Title: PC 36:5

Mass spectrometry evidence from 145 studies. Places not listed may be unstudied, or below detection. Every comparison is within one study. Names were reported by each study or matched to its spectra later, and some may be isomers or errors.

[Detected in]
  blood plasma (Homo sapiens); 16 studies
  liver (Mus musculus); 15 studies
  blood serum (Homo sapiens); 11 studies
  blood plasma (Mus musculus); 7 studies
  blood serum (Mus musculus); 7 studies
  blood plasma (Rattus norvegicus); 6 studies
  cerebral cortex (Mus musculus); 4 studies
  head (Drosophila melanogaster); 3 studies
  brain (Mus musculus); 3 studies
  kidney (Mus musculus); 3 studies
  skeletal muscle (Mus musculus); 3 studies
  sciatic nerve (Mus musculus); 3 studies
  blood serum (Rattus norvegicus); 3 studies
  subcutaneous adipose tissue (Homo sapiens); 2 studies
  urine (Homo sapiens); 2 studies
  white adipose tissue (Homo sapiens); 2 studies
  Huh-7 Lok cells (Homo sapiens); 2 studies
  C2C12 cells (Mus musculus); 2 studies
  ear skin (Mus musculus); 2 studies
  peritoneal macrophages (Mus musculus); 2 studies
  bone marrow-derived macrophages (Mus musculus); 2 studies
  retina (Mus musculus); 2 studies
  basal ganglia (Mus musculus); 2 studies
  cerebellum (Mus musculus); 2 studies
  hippocampus (Mus musculus); 2 studies
  hypothalamus (Mus musculus); 2 studies
  medulla (Mus musculus); 2 studies
  midbrain (Mus musculus); 2 studies
  olfactory bulb (Mus musculus); 2 studies
  pons (Mus musculus); 2 studies
  thalamus (Mus musculus); 2 studies
  lung airways (Mus musculus); 2 studies
  lung (Mus musculus); 2 studies
  liver (Rattus norvegicus); 2 studies
  eggs (Aedes albopictus); 1 study
  bulb (Allium sativum); 1 study
  seed (Arabidopsis thaliana); 1 study
  leaf (Arabidopsis thaliana); 1 study
  root (Arabidopsis thaliana); 1 study
  blood plasma (Bos taurus); 1 study
  uterine flush (Bos taurus); 1 study
  follicular fluid (Bos taurus); 1 study
  blood serum (Bos taurus); 1 study
  duodenum (Canis lupus familiaris); 1 study
  ileum (Canis lupus familiaris); 1 study
  colon (Canis lupus familiaris); 1 study
  rectum (Canis lupus familiaris); 1 study
  blood plasma (Canis lupus familiaris); 1 study
  skeletal muscle (Danio rerio); 1 study
  larva (Danio rerio); 1 study
  fruit (Fragaria x ananassa); 1 study
  HEK293 cells (Homo sapiens); 1 study
  MDA-MB-468 cells (Homo sapiens); 1 study
  visceral adipose tissue (Homo sapiens); 1 study
  SKOV3IP1 cells (Homo sapiens); 1 study
  bronchoalveolar lavage fluid (Homo sapiens); 1 study
  Huh7 cells (Homo sapiens); 1 study
  GSC 8-11 cells (Homo sapiens); 1 study
  pancreatic cyst fluid (Homo sapiens); 1 study
  skeletal muscle (Homo sapiens); 1 study
  muscle (Homo sapiens); 1 study
  K562 cells (Homo sapiens); 1 study
  iPSC-derived cardiomyocytes (Homo sapiens); 1 study
  BT-549 cells (Homo sapiens); 1 study
  CD4+ T cells (Homo sapiens); 1 study
  breast milk (Homo sapiens); 1 study
  jejunum lumen (Homo sapiens); 1 study
  liver (Homo sapiens); 1 study
  melanoma xenograft tumor (Homo sapiens with Mus musculus); 1 study
  esophagus (Homo sapiens); 1 study
  22Rv1 cells (Homo sapiens); 1 study
  induced pluripotent stem cells (Homo sapiens); 1 study
  pluripotent stem cells (Homo sapiens); 1 study
  definitive endoderm (Homo sapiens); 1 study
  anterior foregut endoderm (Homo sapiens); 1 study
  lung progenitor cells (Homo sapiens); 1 study
  hepatocytes (Homo sapiens); 1 study
  umbilical cord blood plasma (Homo sapiens); 1 study
  cord blood plasma (Homo sapiens); 1 study
  HOG cells (Homo sapiens); 1 study
  brain organoids (Homo sapiens); 1 study
  HepG2 cells (Homo sapiens); 1 study
  prostate cell lines (Homo sapiens); 1 study
  adipose stem cells (Homo sapiens); 1 study
  stool (Homo sapiens); 1 study
  HEK293T cells (Homo sapiens); 1 study
  neutrophils (Homo sapiens); 1 study
  A375 cells (Homo sapiens); 1 study
  hippocampus (Homo sapiens); 1 study
  feces (Homo sapiens); 1 study
  MIA PaCa-2 cells (Homo sapiens); 1 study
  frontal cortex (Homo sapiens); 1 study
  blood (Homo sapiens); 1 study
  peritoneal fluid (Homo sapiens); 1 study
  foreskin fibroblasts (Homo sapiens with human cytomegalovirus); 1 study
  foreskin fibroblasts (Homo sapiens); 1 study
  foreskin fibroblasts (Homo sapiens with Human betaherpesvirus 5); 1 study
  umbilical vein endothelial cells (Homo sapiens); 1 study
  ARPE-19 cells (Homo sapiens); 1 study
  MRC-5 cells (Homo sapiens); 1 study
  MRC-9 cells (Homo sapiens); 1 study
  glioblastoma stem cells (Homo sapiens); 1 study
  A549 cells (Homo sapiens); 1 study
  foreskin fibroblasts (Human betaherpesvirus 5); 1 study
  umbilical vein endothelial cells (Human betaherpesvirus 5); 1 study
  ARPE-19 cells (Human betaherpesvirus 5); 1 study
  MRC-5 cells (Human betaherpesvirus 5); 1 study
  MRC-9 cells (Human betaherpesvirus 5); 1 study
  leaf (Lactuca sativa); 1 study
  fruit (Malus domestica); 1 study
  juvenile whole animal (Metacarcinus magister); 1 study
  whole animal (Metacarcinus magister); 1 study
  adrenal gland (Mus musculus); 1 study
  brown adipose tissue (Mus musculus); 1 study
  eye (Mus musculus); 1 study
  feces (Mus musculus); 1 study
  small intestine (Mus musculus); 1 study
  testis (Mus musculus); 1 study
  white adipose tissue (Mus musculus); 1 study
  cecal contents (Mus musculus); 1 study
  proximal small intestine (Mus musculus); 1 study
  distal small intestine (Mus musculus); 1 study
  gastric antrum (Mus musculus); 1 study
  gastric corpus (Mus musculus); 1 study
  dorsal root ganglion (Mus musculus); 1 study
  epididymal adipose tissue (Mus musculus); 1 study
  CH12 cells (Mus musculus); 1 study
  blood serum (Mus musculus with Toxoplasma gondii); 1 study
  heart (Mus musculus); 1 study
  lung (Mus musculus with Mycobacterium tuberculosis); 1 study
  spinal cord (Mus musculus); 1 study
  adipose tissue (Mus musculus); 1 study
  CD8+ T cells (Mus musculus); 1 study
  mPDAC1 cells (Mus musculus); 1 study
  pancreatic cancer cells (Mus musculus); 1 study
  CD4+ T cells (Mus musculus); 1 study
  leaf (Ocimum basilicum); 1 study
  blood serum (Oncorhynchus mykiss); 1 study
  supraspinatus muscle (Rattus norvegicus); 1 study
  distal colon (Rattus norvegicus); 1 study
  colon (Rattus norvegicus); 1 study
  intestinal neoplasm (Rattus norvegicus); 1 study
  hippocampus (Rattus norvegicus); 1 study
  gastrocnemius muscle (Rattus norvegicus); 1 study
  heart (Rattus norvegicus); 1 study
  kidney (Rattus norvegicus); 1 study
  lung (Rattus norvegicus); 1 study
  adult female worms (Schistosoma mansoni); 1 study
  fruit (Solanum lycopersicum); 1 study
  cultured cells (Trypanosoma brucei brucei); 1 study

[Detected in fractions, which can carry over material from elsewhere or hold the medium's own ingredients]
  endometrial mesenchymal stem cells, culture medium (Homo sapiens); 1 study
  blood plasma, HDL (Homo sapiens); 1 study
  frontal cortex, extracellular vesicles (Homo sapiens); 1 study
  gastric antrum, isolated glands (Mus musculus); 1 study
  gastric corpus, isolated glands (Mus musculus); 1 study
  skeletal muscle, mitochondria (Mus musculus); 1 study

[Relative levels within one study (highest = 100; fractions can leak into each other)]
  Mus musculus: cerebellum 100, olfactory bulb 68, thalamus 49, hypothalamus 48, down to cerebral cortex 27

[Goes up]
  long-chain triglyceride ketogenic diet vs control diet [plasma of mice bearing WM3311 human melanoma xenografts]: 1.6× (n=10)
  LCT-MCT ketogenic diet vs control diet [plasma of mice bearing WM3311 human melanoma xenografts]: 1.9× (n=10)
  long-chain triglyceride ketogenic diet vs control diet [plasma of mice bearing WM47 human melanoma xenografts]: 2× (n=7)
  LCT-MCT ketogenic diet vs control diet [plasma of mice bearing WM47 human melanoma xenografts]: 1.7× (n=7)
  trans vs cis unsaturated high-fat diet [blood plasma of Ldlr-/- mice fed a high-fat diet enriched in trans unsaturated fatty acids vs blood plasma of Ldlr-/- mice fed a high-fat diet enriched in cis unsaturated fatty acids]: 1.6× (n=10)
  Fads2 knockout vs wild type [brain of 8-10 week old male C57BL/6J mice]: 3.8× (n=3)
  Cre-positive (Myrf loss) vs Cre-negative, 6 weeks after tamoxifen [brain of Plp1-iCKO-Myrf mice]: 1.5× (n=3)
  Fads2 knockout vs wild type [brown adipose tissue of 8-10 week old male C57BL/6J mice]: 1.8× (n=3)
  eleostearic acid (25 µM, 8 h) vs vehicle, both with non-targeting siRNA [human BT-549 breast cancer cells]: 1.7× (n=3)
  eleostearic acid (25 µM, 8 h) vs vehicle, both with ACSL1 siRNA [human BT-549 breast cancer cells]: 1.8× (n=3)
  DHA vs vehicle control [C2C12 myoblast cells cultured in high-glucose DMEM with 10% fetal calf serum, bulk lipid extracts]: 2× (n=3)
  DHA vs vehicle control [C2C12 myoblast cells cultured in high-glucose DMEM with 10% fetal calf serum, pools of 50 FACS-sorted cells]: 2.2× (n=3)
  fish oil vs control [colon of rats]: 5× (n=3)
  fish oil vs no fish oil, both with AOM [colon of rats]: 4.3× (n=3)
  fish oil vs no fish oil, without tumor [distal colon of rats]: 4.1× (n=3)
  fish oil vs no fish oil, with tumor [distal colon of rats]: 3.1× (n=3)
  esophageal adenocarcinoma vs healthy normal esophagus [esophageal biopsy tissue from patients]: 2.3× (n=10)
  Fads2 knockout vs wild type [eye of 8-10 week old male C57BL/6J mice]: 1.7× (n=3)
  CMPD1 (25 µM, 14 days) persister cells vs untreated parent cells [human RKI1 patient-derived glioblastoma stem cells]: 7.6× (n=3)
  PFOA vs vehicle [liver of female humanized PPARa mice]: 1.7× (n=6)
  intermittent fasting vs ad libitum feeding, in wild-type mice [liver of adult mice]: 1.9× (n=4)
  TgLC (tamoxifen-induced LIF) vs TgL control, both fasted [liver of TgL and TgLC transgenic mice injected with tamoxifen]: 1.7× (n=8)
  ethanol binge (5 g/kg, 9 h) vs saline, fat-1 mice on a high-fat diet [liver of female fat-1 transgenic mice fed a high-fat diet]: 2.5× (n=7)
  4 weeks after Mycobacterium tuberculosis infection vs uninfected [lung of adult female BALB/c mice]: 1.6× (n=6)
  12 weeks after Mycobacterium tuberculosis infection vs uninfected [lung of adult female BALB/c mice]: 2.4× (n=5)
  house dust mite sensitization vs saline, filtered air [microdissected lung airways of adult male BALB/c mice]: 1.5× (n=8)
  tung oil-BSA vs fatty acid-free BSA, cells in RPMI [mouse mPDAC1 pancreatic cancer cells cultured in RPMI]: 3× (n=3)
  tung oil-BSA vs fatty acid-free BSA, cells in TIFM [mouse mPDAC1 pancreatic cancer cells cultured in TIFM (tumor interstitial fluid medium)]: 1.8× (n=3)
  lipid-depleted vs lipid-replete serum, in RPMI [KrasG12D; Trp53-null mouse pancreatic ductal adenocarcinoma cells (mPDAC1) cultured in RPMI-1640]: 2× (n=3)
  lipid-depleted vs lipid-replete serum, in TIFM [KrasG12D; Trp53-null mouse pancreatic ductal adenocarcinoma cells (mPDAC1) cultured in TIFM]: 2.1× (n=3)
  Cre-positive (Myrf loss) vs Cre-negative, 12 weeks after tamoxifen [spinal cord of Plp1-iCKO-Myrf mice]: 2.4× (n=5)
  Cre-positive (Myrf loss) vs Cre-negative, 18 weeks after tamoxifen [spinal cord of Plp1-iCKO-Myrf mice]: 2.3× (n=8)
  Cre-positive (Myrf loss) vs Cre-negative, 24 weeks after tamoxifen [spinal cord of Plp1-iCKO-Myrf mice]: 1.7× (n=3)
  focal segmental glomerulosclerosis vs healthy [human urine]: 3.9× (n=9)
  minimal change disease vs healthy [human urine]: 2× (n=10)

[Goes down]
  db/db diabetic vs db/m control [blood plasma of mice]: 1.7× (n=5)
  high-fat diet vs low-fat control diet, before meal [blood plasma of rats fed a high-fat diet vs blood plasma of rats fed a low-fat control diet]: 2.4× (n=10)
  high-fat diet vs low-fat control diet, after meal [blood plasma of rats fed a high-fat diet vs blood plasma of rats fed a low-fat control diet]: 2× (n=10)
  high-fat diet vs chow diet, both with plain water [serum of adult male C57BL/6 mice]: 3.7× (n=11)
  fasted vs fed in TgL mice after tamoxifen [serum of adult mice]: 3.3× (n=4)
  Sob-AM2 chow vs control chow in Cre-positive mice, 18 weeks after tamoxifen [serum of Plp1-iCKO-Myrf mice]: 2.3× (n=8)
  Sob-AM2 chow vs control chow in Cre-positive mice, 12 weeks after tamoxifen [brain of Plp1-iCKO-Myrf mice]: 1.7× (n=8)
  phosphoethanolamine (3 days) vs control medium [activated OT-I CD8+ T cells from mice expanded in culture]: 1.8× (n=5)
  phosphoethanolamine (5 days) vs control medium [activated OT-I CD8+ T cells from mice expanded in culture]: 2× (n=5)
  MMV688776 (0.5 µM, 5 h) vs DMSO [cultured bloodstream-form Trypanosoma brucei brucei strain 427 cells]: 1.6× (n=3)
  Fads2 knockout vs wild type [ear skin of 8-10 week old male C57BL/6J mice]: 1.8× (n=3)
  370 µM homocysteine for 24 h vs 100 µM methionine at 0 h [human MDA-MB-468 breast cancer cells]: 1.7× (n=4)
  aged (112 weeks) vs young (8 weeks) [femoral muscle of male C57BL/6J mice]: 2.1× (n=5)
  Fads2 knockout vs wild type [testis of 8-10 week old male C57BL/6J mice]: 3.9× (n=3)

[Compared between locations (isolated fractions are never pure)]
  bone marrow-derived macrophages vs resident peritoneal macrophages [Mus musculus]: 2.4× higher (n=6)
  cerebellum vs cerebral cortex [brain regions of 92-week-old wild-type C57BL/6N mice]: 2.7× higher (n=16)
  cord blood vs first trimester maternal plasma [Homo sapiens]: 1.6× lower (n=44)
  gastric corpus vs gastric antrum [Mus musculus]: 1.8× higher (n=6)
  hippocampus vs cerebral cortex [brain regions of 92-week-old wild-type C57BL/6N mice]: 1.8× higher (n=16)
  olfactory bulb vs cerebral cortex [brain regions of 92-week-old wild-type C57BL/6N mice]: 2.2× higher (n=15)